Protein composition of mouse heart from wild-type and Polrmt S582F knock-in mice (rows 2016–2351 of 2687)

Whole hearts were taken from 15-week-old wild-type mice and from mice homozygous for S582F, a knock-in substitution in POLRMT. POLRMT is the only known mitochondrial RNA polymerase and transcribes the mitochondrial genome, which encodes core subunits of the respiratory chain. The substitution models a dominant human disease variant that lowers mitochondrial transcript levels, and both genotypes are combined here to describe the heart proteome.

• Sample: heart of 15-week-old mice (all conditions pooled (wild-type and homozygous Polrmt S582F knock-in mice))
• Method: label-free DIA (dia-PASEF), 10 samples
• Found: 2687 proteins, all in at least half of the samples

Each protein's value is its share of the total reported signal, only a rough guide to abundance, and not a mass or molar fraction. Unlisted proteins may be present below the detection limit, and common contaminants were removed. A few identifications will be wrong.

rank,gene name,name,amount (ppm),found in
2016,COA4,"Cytochrome c oxidase assembly factor 4 homolog, mitochondrial",19,9/10
2017,Pfkfb2,"6-phosphofructo-2-kinase/fructose-2,6-bisphosphatase 2",19,9/10
2018,Setd7,Histone-lysine N-methyltransferase SETD7,19,10/10
2019,Lars1,"Leucine--tRNA ligase, cytoplasmic",19,9/10
2020,Acacb,Acetyl-CoA carboxylase 2,19,10/10
2021,Hdhd3,Haloacid dehalogenase-like hydrolase domain-containing protein 3,19,7/10
2022,Lima1,LIM domain and actin-binding protein 1,19,8/10
2023,Retn,Resistin,19,10/10
2024,Eif1,Eukaryotic translation initiation factor 1,19,10/10
2025,Ddi2,Protein DDI1 homolog 2,19,10/10
2026,Uqcc3,Ubiquinol-cytochrome-c reductase complex assembly factor 3,19,9/10
2027,Drg2,Developmentally-regulated GTP-binding protein 2,19,10/10
2028,Mgll,Monoglyceride lipase,19,10/10
2029,Samhd1,Deoxynucleoside triphosphate triphosphohydrolase SAMHD1,19,9/10
2030,Gna11,Guanine nucleotide-binding protein subunit alpha-11,19,8/10
2031,Mrpl51,Large ribosomal subunit protein mL51,19,10/10
2032,Cmas,N-acylneuraminate cytidylyltransferase,19,9/10
2033,Aarsd1,Alanyl-tRNA editing protein Aarsd1,19,10/10
2034,Hdgfl2,Hepatoma-derived growth factor-related protein 2,19,8/10
2035,Chchd5,Coiled-coil-helix-coiled-coil-helix domain-containing protein 5,19,10/10
2036,Alkbh3,Alpha-ketoglutarate-dependent dioxygenase alkB homolog 3,19,9/10
2037,Phldb1,Pleckstrin homology-like domain family B member 1,19,10/10
2038,Arl2,ADP-ribosylation factor-like protein 2,19,9/10
2039,Abcf2,ATP-binding cassette sub-family F member 2,19,10/10
2040,Raly,RNA-binding protein Raly,18,10/10
2041,Ivns1abp,Influenza virus NS1A-binding protein homolog,18,10/10
2042,Vta1,Vacuolar protein sorting-associated protein VTA1 homolog,18,9/10
2043,Pabpn1,Polyadenylate-binding protein 2,18,10/10
2044,Prph,Peripherin,18,10/10
2045,Plxnb2,Plexin-B2,18,9/10
2046,Gstm4,Glutathione S-transferase Mu 4,18,6/10
2047,Smtn,Smoothelin,18,10/10
2048,Eif3l,Eukaryotic translation initiation factor 3 subunit L,18,9/10
2049,Manba,Beta-mannosidase,18,9/10
2050,Adrm1,Proteasomal ubiquitin receptor ADRM1,18,10/10
2051,Cspg4,Chondroitin sulfate proteoglycan 4,18,10/10
2052,Sardh,"Sarcosine dehydrogenase, mitochondrial",18,7/10
2053,Prps1,Ribose-phosphate pyrophosphokinase 1,18,10/10
2054,Rbp1,Retinol-binding protein 1,18,9/10
2055,Mocs1,Molybdenum cofactor biosynthesis protein 1,18,9/10
2056,Aimp2,Aminoacyl tRNA synthase complex-interacting multifunctional protein 2,18,9/10
2057,Serpinf1,Pigment epithelium-derived factor,18,10/10
2058,Ide,Insulin-degrading enzyme,18,10/10
2059,Golga2,Golgin subfamily A member 2,18,10/10
2060,Rab12,Ras-related protein Rab-12,18,9/10
2061,Cyb5r3,NADH-cytochrome b5 reductase 3,18,10/10
2062,Mlf2,Myeloid leukemia factor 2,18,10/10
2063,Stk24,Serine/threonine-protein kinase 24,18,9/10
2064,Slc8a1,Sodium/calcium exchanger 1,18,10/10
2065,Pxn,Paxillin,18,9/10
2066,Tkfc,Triokinase/FMN cyclase,18,10/10
2067,Homer1,Homer protein homolog 1,18,9/10
2068,Ecm1,Extracellular matrix protein 1,18,9/10
2069,Rraga,Ras-related GTP-binding protein A,18,7/10
2070,Eif2s2,Eukaryotic translation initiation factor 2 subunit 2,18,10/10
2071,Hexa,Beta-hexosaminidase subunit alpha,18,9/10
2072,Zpr1,Zinc finger protein ZPR1,18,9/10
2073,Ppme1,Protein phosphatase methylesterase 1,18,10/10
2074,Fasn,Fatty acid synthase,18,7/10
2075,Hnrnpdl,Heterogeneous nuclear ribonucleoprotein D-like,18,10/10
2076,Tatdn1,Deoxyribonuclease TATDN1,18,9/10
2077,Zc3h15,Zinc finger CCCH domain-containing protein 15,18,8/10
2078,Fam185a,Protein FAM185A,18,9/10
2079,Rpn1,Dolichyl-diphosphooligosaccharide--protein glycosyltransferase subunit 1,18,10/10
2080,Gja1,Gap junction alpha-1 protein,17,9/10
2081,Ly6c1,Lymphocyte antigen 6C1,17,8/10
2082,Hnrnpll,Heterogeneous nuclear ribonucleoprotein L-like,17,9/10
2083,Sf3b3,Splicing factor 3B subunit 3,17,10/10
2084,Ppp1r12c,Protein phosphatase 1 regulatory subunit 12C,17,10/10
2085,Rab3ip,Rab-3A-interacting protein,17,8/10
2086,Golga4,Golgin subfamily A member 4,17,10/10
2087,Tsc22d4,TSC22 domain family protein 4,17,9/10
2088,Cope,Coatomer subunit epsilon,17,9/10
2089,Commd2,COMM domain-containing protein 2,17,9/10
2090,Thnsl1,Threonine synthase-like 1,17,9/10
2091,Srrm2,Serine/arginine repetitive matrix protein 2,17,10/10
2092,Ddx6,Probable ATP-dependent RNA helicase DDX6,17,10/10
2093,Cdkn1b,Cyclin-dependent kinase inhibitor 1B,17,10/10
2094,F13b,Coagulation factor XIII B chain,17,10/10
2095,Cdk5,Cyclin-dependent kinase 5,17,10/10
2096,Sntb2,Beta-2-syntrophin,17,10/10
2097,Nomo1,BOS complex subunit NOMO1,17,9/10
2098,Syne1,Nesprin-1,17,8/10
2099,Cul3,Cullin-3,17,10/10
2100,Gmps,GMP synthase [glutamine-hydrolyzing],17,9/10
2101,Gaa,Lysosomal alpha-glucosidase,17,9/10
2102,Glg1,Golgi apparatus protein 1,17,9/10
2103,Tmx2,Thioredoxin-related transmembrane protein 2,17,9/10
2104,Metap1,Methionine aminopeptidase 1,17,9/10
2105,Selenoo,"Protein adenylyltransferase SelO, mitochondrial",17,9/10
2106,Rwdd4,RWD domain-containing protein 4,17,8/10
2107,Mtm1,Myotubularin,17,9/10
2108,Abcb10,"ATP-binding cassette sub-family B member 10, mitochondrial",17,9/10
2109,Hook3,Protein Hook homolog 3,17,10/10
2110,Yars2,"Tyrosine--tRNA ligase, mitochondrial",17,9/10
2111,Mrpl44,Large ribosomal subunit protein mL44,17,10/10
2112,Ubl5,Ubiquitin-like protein 5,17,9/10
2113,Klc2,Kinesin light chain 2,17,9/10
2114,Serpind1,Heparin cofactor 2,17,10/10
2115,Aak1,AP2-associated protein kinase 1,17,10/10
2116,Snrpf,Small nuclear ribonucleoprotein F,17,10/10
2117,Epb42,Protein 4.2,17,9/10
2118,Tesc,Calcineurin B homologous protein 3,17,9/10
2119,Hars2,"Histidine--tRNA ligase, mitochondrial",17,9/10
2120,Fsd2,Fibronectin type III and SPRY domain-containing protein 2,17,9/10
2121,Tmx1,Thioredoxin-related transmembrane protein 1,17,8/10
2122,Tppp,Tubulin polymerization-promoting protein,17,10/10
2123,Rhot2,Mitochondrial Rho GTPase 2,17,8/10
2124,Pkn1,Serine/threonine-protein kinase N1,17,10/10
2125,Ppip5k2,Inositol hexakisphosphate and diphosphoinositol-pentakisphosphate kinase 2,16,9/10
2126,Snf8,Vacuolar-sorting protein SNF8,16,10/10
2127,Lactb,"Serine beta-lactamase-like protein LACTB, mitochondrial",16,10/10
2128,Snap29,Synaptosomal-associated protein 29,16,9/10
2129,Cpa3,Mast cell carboxypeptidase A,16,9/10
2130,Mrps24,Small ribosomal subunit protein uS3m,16,8/10
2131,Acss2,"Acetyl-coenzyme A synthetase, cytoplasmic",16,9/10
2132,Copb2,Coatomer subunit beta',16,10/10
2133,Tars3,"Threonine--tRNA ligase 2, cytoplasmic",16,9/10
2134,Erlin2,Erlin-2,16,8/10
2135,Nck1,SH2/SH3 adapter protein Nck1,16,9/10
2136,Mgst1,Microsomal glutathione S-transferase 1,16,9/10
2137,Nt5c1a,Cytosolic 5'-nucleotidase 1A,16,10/10
2138,Sec16a,Protein transport protein Sec16A,16,10/10
2139,Fundc2,FUN14 domain-containing protein 2,16,9/10
2140,Pspc1,Paraspeckle component 1,16,10/10
2141,Nudt16,U8 snoRNA-decapping enzyme,16,10/10
2142,Tnks1bp1,182 kDa tankyrase-1-binding protein,16,10/10
2143,Stau1,Double-stranded RNA-binding protein Staufen homolog 1,16,8/10
2144,Mcam,Cell surface glycoprotein MUC18,16,9/10
2145,Ndrg1,Protein NDRG1,16,10/10
2146,Srp54,Signal recognition particle subunit SRP54,16,7/10
2147,Ppox,Protoporphyrinogen oxidase,16,9/10
2148,Chmp2a,Charged multivesicular body protein 2a,16,7/10
2149,Cbr3,Carbonyl reductase [NADPH] 3,16,9/10
2150,Larp1,La-related protein 1,16,8/10
2151,Stard10,START domain-containing protein 10,16,9/10
2152,Sod3,Extracellular superoxide dismutase [Cu-Zn],16,9/10
2153,Ank3,Ankyrin-3,16,9/10
2154,Plbd1,Phospholipase B-like 1,16,9/10
2155,Ighv3-6,Ig heavy chain V region 3-6,16,7/10
2156,Abat,"4-aminobutyrate aminotransferase, mitochondrial",16,10/10
2157,Cops6,COP9 signalosome complex subunit 6,16,10/10
2158,Skt,Sickle tail protein,16,9/10
2159,Apoc2,Apolipoprotein C-II,16,9/10
2160,Cpb2,Carboxypeptidase B2,16,8/10
2161,Mrpl19,Large ribosomal subunit protein bL19m,16,10/10
2162,Fhl3,Four and a half LIM domains protein 3,15,9/10
2163,Cul4a,Cullin-4A,15,7/10
2164,Pycard,Apoptosis-associated speck-like protein containing a CARD,15,9/10
2165,Abhd10,"Palmitoyl-protein thioesterase ABHD10, mitochondrial",15,10/10
2166,Tra2a,Transformer-2 protein homolog alpha,15,10/10
2167,P4ha1,Prolyl 4-hydroxylase subunit alpha-1,15,9/10
2168,Pdap1,28 kDa heat- and acid-stable phosphoprotein,15,10/10
2169,Iah1,Isoamyl acetate-hydrolyzing esterase 1 homolog,15,10/10
2170,Vcan,Versican core protein,15,9/10
2171,U2af2,Splicing factor U2AF 65 kDa subunit,15,10/10
2172,Pgrmc2,Membrane-associated progesterone receptor component 2,15,9/10
2173,Dst,Dystonin,15,8/10
2174,Stx17,Syntaxin-17,15,9/10
2175,Ado,2-aminoethanethiol dioxygenase,15,10/10
2176,Ablim3,Actin-binding LIM protein 3,15,10/10
2177,Colgalt1,Procollagen galactosyltransferase 1,15,9/10
2178,Pgm2,Phosphopentomutase,15,10/10
2179,Pelo,Protein pelota homolog,15,8/10
2180,Vwf,von Willebrand factor,15,8/10
2181,Uggt1,UDP-glucose:glycoprotein glucosyltransferase 1,15,9/10
2182,Plbd2,Putative phospholipase B-like 2,15,8/10
2183,Trnt1,"CCA tRNA nucleotidyltransferase 1, mitochondrial",15,9/10
2184,Gphn,Gephyrin,15,10/10
2185,Ppcdc,Phosphopantothenoylcysteine decarboxylase,15,9/10
2186,Ube2o,(E3-independent) E2 ubiquitin-conjugating enzyme UBE2O,15,9/10
2187,Gclc,Glutamate--cysteine ligase catalytic subunit,15,9/10
2188,Actr10,Actin-related protein 10,15,9/10
2189,Eif3g,Eukaryotic translation initiation factor 3 subunit G,15,9/10
2190,Cacnb2,Voltage-dependent L-type calcium channel subunit beta-2,15,10/10
2191,Mtrf1l,"Peptide chain release factor 1-like, mitochondrial",15,10/10
2192,Rabep1,Rab GTPase-binding effector protein 1,15,10/10
2193,Eif4e3,Eukaryotic translation initiation factor 4E type 3,15,10/10
2194,P01750,Ig heavy chain V region 102,15,7/10
2195,Necap1,Adaptin ear-binding coat-associated protein 1,15,7/10
2196,Enpp4,Bis(5'-adenosyl)-triphosphatase enpp4,15,8/10
2197,Spag7,Sperm-associated antigen 7,15,9/10
2198,Copg2,Coatomer subunit gamma-2,15,8/10
2199,Ykt6,Synaptobrevin homolog YKT6,15,8/10
2200,C1qb,Complement C1q subcomponent subunit B,15,7/10
2201,Sra1,Steroid receptor RNA activator 1,15,9/10
2202,Eif3e,Eukaryotic translation initiation factor 3 subunit E,15,9/10
2203,Tars1,"Threonine--tRNA ligase 1, cytoplasmic",15,9/10
2204,Akap1,"A-kinase anchor protein 1, mitochondrial",15,10/10
2205,Msi2,RNA-binding protein Musashi homolog 2,15,9/10
2206,Mocs2,Molybdopterin synthase sulfur carrier subunit,15,8/10
2207,Spg7,Mitochondrial inner membrane m-AAA protease component paraplegin,15,8/10
2208,Metap1d,"Methionine aminopeptidase 1D, mitochondrial",15,10/10
2209,Ranbp2,E3 SUMO-protein ligase RanBP2,15,8/10
2210,Tcof1,Treacle protein,15,10/10
2211,Mup3,Major urinary protein 3,15,8/10
2212,Acat2,"Acetyl-CoA acetyltransferase, cytosolic",15,10/10
2213,Slc2a4,"Solute carrier family 2, facilitated glucose transporter member 4",14,6/10
2214,Pkia,cAMP-dependent protein kinase inhibitor alpha,14,9/10
2215,Eif5b,Eukaryotic translation initiation factor 5B,14,10/10
2216,Eif4g2,Eukaryotic translation initiation factor 4 gamma 2,14,9/10
2217,Ca3,Carbonic anhydrase 3,14,10/10
2218,Yme1l1,ATP-dependent zinc metalloprotease YME1L1,14,10/10
2219,Cpeb3,Cytoplasmic polyadenylation element-binding protein 3,14,10/10
2220,Ogt,UDP-N-acetylglucosamine--peptide N-acetylglucosaminyltransferase 110 kDa subunit,14,8/10
2221,Vps13c,Intermembrane lipid transfer protein VPS13C,14,9/10
2222,Klc4,Kinesin light chain 4,14,9/10
2223,Rbm39,RNA-binding protein 39,14,10/10
2224,Mrps33,Small ribosomal subunit protein mS33,14,9/10
2225,Fbl,rRNA 2'-O-methyltransferase fibrillarin,14,9/10
2226,Gpt2,Alanine aminotransferase 2,14,8/10
2227,Cfp,Properdin,14,9/10
2228,Pin4,Peptidyl-prolyl cis-trans isomerase NIMA-interacting 4,14,10/10
2229,Wipi1,WD repeat domain phosphoinositide-interacting protein 1,14,9/10
2230,Rcc1,Regulator of chromosome condensation,14,9/10
2231,Gps1,COP9 signalosome complex subunit 1,14,8/10
2232,Bles03,UPF0696 protein C11orf68 homolog,14,8/10
2233,Dtd2,D-aminoacyl-tRNA deacylase 2,14,9/10
2234,Setd3,Actin-histidine N-methyltransferase,14,10/10
2235,Smap2,Stromal membrane-associated protein 2,14,8/10
2236,Uchl5,Ubiquitin carboxyl-terminal hydrolase isozyme L5,14,8/10
2237,Tmem11,"Transmembrane protein 11, mitochondrial",14,8/10
2238,Rbbp4,Histone-binding protein RBBP4,14,9/10
2239,Nme3,Nucleoside diphosphate kinase 3,14,9/10
2240,Guf1,"Translation factor Guf1, mitochondrial",14,10/10
2241,Mri1,Methylthioribose-1-phosphate isomerase,14,9/10
2242,Tsg101,Tumor susceptibility gene 101 protein,14,9/10
2243,CEFIP,Cardiac-enriched FHL2-interacting protein,14,10/10
2244,Usp47,Ubiquitin carboxyl-terminal hydrolase 47,14,10/10
2245,Qtrt1,Queuine tRNA-ribosyltransferase catalytic subunit 1,14,9/10
2246,Nup133,Nuclear pore complex protein Nup133,14,7/10
2247,Inmt,Indolethylamine N-methyltransferase,14,8/10
2248,Atp6v1g1,V-type proton ATPase subunit G 1,14,9/10
2249,Mrps18b,Small ribosomal subunit protein mS40,14,8/10
2250,Amdhd1,Probable imidazolonepropionase,14,8/10
2251,Chid1,Chitinase domain-containing protein 1,14,10/10
2252,Coro7,Coronin-7,14,10/10
2253,Ppil1,Peptidyl-prolyl cis-trans isomerase-like 1,14,9/10
2254,Naa50,N-alpha-acetyltransferase 50,14,9/10
2255,Acly,ATP-citrate synthase,14,9/10
2256,Lnpep,Leucyl-cystinyl aminopeptidase,14,9/10
2257,Lyz1,Lysozyme C-1,14,6/10
2258,Tcea1,Transcription elongation factor A protein 1,14,10/10
2259,Hnmt,Histamine N-methyltransferase,14,8/10
2260,Tbc1d4,TBC1 domain family member 4,14,10/10
2261,Ubap2,Ubiquitin-associated protein 2,14,9/10
2262,Ap3b1,AP-3 complex subunit beta-1,14,9/10
2263,Sdhaf1,"Succinate dehydrogenase assembly factor 1, mitochondrial",14,10/10
2264,Ttc19,"Tetratricopeptide repeat protein 19, mitochondrial",14,9/10
2265,Hectd1,E3 ubiquitin-protein ligase HECTD1,14,8/10
2266,Ube3a,Ubiquitin-protein ligase E3A,13,9/10
2267,Cdc5l,Cell division cycle 5-like protein,13,8/10
2268,Nudt12,NAD-capped RNA hydrolase NUDT12,13,8/10
2269,Lcat,Phosphatidylcholine-sterol acyltransferase,13,10/10
2270,Prodh,"Proline dehydrogenase 1, mitochondrial",13,8/10
2271,Qrsl1,"Glutamyl-tRNA(Gln) amidotransferase subunit A, mitochondrial",13,10/10
2272,Man2c1,Alpha-mannosidase 2C1,13,9/10
2273,P4ha2,Prolyl 4-hydroxylase subunit alpha-2,13,9/10
2274,Luc7l2,Putative RNA-binding protein Luc7-like 2,13,9/10
2275,Nkiras2,NF-kappa-B inhibitor-interacting Ras-like protein 2,13,8/10
2276,Fnta,Protein farnesyltransferase/geranylgeranyltransferase type-1 subunit alpha,13,9/10
2277,Sirt4,"NAD-dependent protein lipoamidase sirtuin-4, mitochondrial",13,9/10
2278,Napg,Gamma-soluble NSF attachment protein,13,9/10
2279,Irgq,Immunity-related GTPase family Q protein,13,9/10
2280,Myh10,Myosin-10,13,9/10
2281,Bcs1l,Mitochondrial chaperone BCS1,13,8/10
2282,Ybx3,Y-box-binding protein 3,13,8/10
2283,Aldh1l2,Mitochondrial 10-formyltetrahydrofolate dehydrogenase,13,9/10
2284,Fkbp7,Peptidyl-prolyl cis-trans isomerase FKBP7,13,10/10
2285,Scarb2,Lysosome membrane protein 2,13,7/10
2286,Clint1,Clathrin interactor 1,13,10/10
2287,Stat5b,Signal transducer and activator of transcription 5B,13,8/10
2288,Igkv9-120,Immunoglobulin kappa chain variable 9-120,13,5/10
2289,Sms,Spermine synthase,13,9/10
2290,Rasip1,Ras-interacting protein 1,13,8/10
2291,Cpped1,Serine/threonine-protein phosphatase CPPED1,13,9/10
2292,Abcb7,"Iron-sulfur clusters transporter ABCB7, mitochondrial",13,9/10
2293,Mrps11,Small ribosomal subunit protein uS11m,13,9/10
2294,Cd2ap,CD2-associated protein,13,9/10
2295,Txnrd3,Thioredoxin reductase 3,13,8/10
2296,Asah1,Acid ceramidase,13,10/10
2297,Aspn,Asporin,13,7/10
2298,Ttc7b,Tetratricopeptide repeat protein 7B,13,8/10
2299,Ccdc127,Coiled-coil domain-containing protein 127,13,7/10
2300,Apom,Apolipoprotein M,13,6/10
2301,Mcrip1,Mapk-regulated corepressor-interacting protein 1,13,9/10
2302,Dusp28,Dual specificity phosphatase 28,13,9/10
2303,Cpsf6,Cleavage and polyadenylation specificity factor subunit 6,13,9/10
2304,Trappc4,Trafficking protein particle complex subunit 4,13,7/10
2305,Gmpr2,GMP reductase 2,13,8/10
2306,Actl6a,Actin-like protein 6A,13,9/10
2307,Limd1,LIM domain-containing protein 1,13,10/10
2308,Bloc1s1,Biogenesis of lysosome-related organelles complex 1 subunit 1,13,7/10
2309,Aspscr1,Tether containing UBX domain for GLUT4,13,10/10
2310,Sf3a3,Splicing factor 3A subunit 3,13,8/10
2311,Wdr45b,WD repeat domain phosphoinositide-interacting protein 3,13,10/10
2312,Dnajb1,DnaJ homolog subfamily B member 1,13,8/10
2313,Prkra,Interferon-inducible double-stranded RNA-dependent protein kinase activator A,13,9/10
2314,Plin2,Perilipin-2,13,10/10
2315,Camk2a,Calcium/calmodulin-dependent protein kinase type II subunit alpha,13,7/10
2316,Col4a1,Collagen alpha-1(IV) chain,13,9/10
2317,Trak1,Trafficking kinesin-binding protein 1,13,8/10
2318,Ccar2,Cell cycle and apoptosis regulator protein 2,13,8/10
2319,Gga1,ADP-ribosylation factor-binding protein GGA1,12,10/10
2320,Mylk3,Myosin light chain kinase 3,12,8/10
2321,Pgm3,Phosphoacetylglucosamine mutase,12,9/10
2322,Vps28,Vacuolar protein sorting-associated protein 28 homolog,12,9/10
2323,Atp6v1c1,V-type proton ATPase subunit C 1,12,8/10
2324,Prune2,Protein prune homolog 2,12,8/10
2325,Psmg1,Proteasome assembly chaperone 1,12,10/10
2326,Tjp2,Tight junction protein 2,12,9/10
2327,Lgals9,Galectin-9,12,6/10
2328,Sec13,Protein SEC13 homolog,12,9/10
2329,Scfd1,Sec1 family domain-containing protein 1,12,9/10
2330,Chchd1,Small ribosomal subunit protein mS37,12,10/10
2331,Htatip2,Protein HTATIP2,12,9/10
2332,Smpd1,Sphingomyelin phosphodiesterase,12,9/10
2333,Drg1,Developmentally-regulated GTP-binding protein 1,12,7/10
2334,Ecpas,Proteasome adapter and scaffold protein ECM29,12,8/10
2335,Gna13,Guanine nucleotide-binding protein subunit alpha-13,12,9/10
2336,Rab1a,Ras-related protein Rab-1A,12,9/10
2337,P01810,Ig heavy chain V region J539,12,9/10
2338,Macroh2a2,Core histone macro-H2A.2,12,10/10
2339,Usp19,Ubiquitin carboxyl-terminal hydrolase 19,12,8/10
2340,Idi1,Isopentenyl-diphosphate Delta-isomerase 1,12,9/10
2341,Hhatl,Protein-cysteine N-palmitoyltransferase HHAT-like protein,12,7/10
2342,Krt18,"Keratin, type I cytoskeletal 18",12,5/10
2343,Emilin1,EMILIN-1,12,7/10
2344,Plod1,"Procollagen-lysine,2-oxoglutarate 5-dioxygenase 1",12,8/10
2345,Nolc1,Nucleolar and coiled-body phosphoprotein 1,12,9/10
2346,Rnps1,RNA-binding protein with serine-rich domain 1,12,8/10
2347,Psme3,Proteasome activator complex subunit 3,12,9/10
2348,Nrbp1,Nuclear receptor-binding protein,12,8/10
2349,Nubp2,Cytosolic Fe-S cluster assembly factor NUBP2,12,10/10
2350,Fermt3,Fermitin family homolog 3,12,10/10
2351,Nes,Nestin,12,8/10